**Mus musculus Rfwd3 – E3 ubiquitin-protein ligase RFWD3**

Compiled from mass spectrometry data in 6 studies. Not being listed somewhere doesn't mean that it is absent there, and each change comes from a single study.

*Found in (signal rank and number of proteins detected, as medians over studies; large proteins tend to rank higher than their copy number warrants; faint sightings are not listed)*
  spinal cord stem cell cultures; rank 4800 of 7700 (1 study)

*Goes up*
  primary CD4+ T cells from mice transduced with an empty vector; CD3/CD28 activation for 48 h vs non-stimulated, empty vector: 1.8× (n=4)
  Lin-negative leukemia stem cells sorted from spleens of leukemic mice; Slc6a6 (TauT) knockout vs wild type: 1.5× (n=5)
  primary hepatocytes isolated from liver of adult male C57BL/6NTac mice and 2D-cultured vs liver of adult male C57BL/6NTac mice; 24 h 2D culture of primary hepatocytes vs whole liver: quantified only in Cultured 24 h (n=8)

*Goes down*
  splenic follicular B cells from mice, sorted and activated in culture with anti-IgM and IL-4 for 24 h; Myc knockout vs control: 2.2× (n=3)
  primary B cells from mouse lymph nodes, activated in culture; rapamycin vs no rapamycin, both with anti-IgM + anti-CD40 + IL-4: quantified only in IgM+CD40+IL-4 (n=3)
  mouse embryonic fibroblasts with wild-type eIF2α (S/S); 200 nM halofuginone (5 h) vs untreated, in eIF2α S/S cells: 2× (n=2)
  mouse embryonic fibroblasts with non-phosphorylatable eIF2α (S51A, A/A); 200 nM halofuginone (5 h) vs untreated, in eIF2α A/A cells: 2.4× (n=2)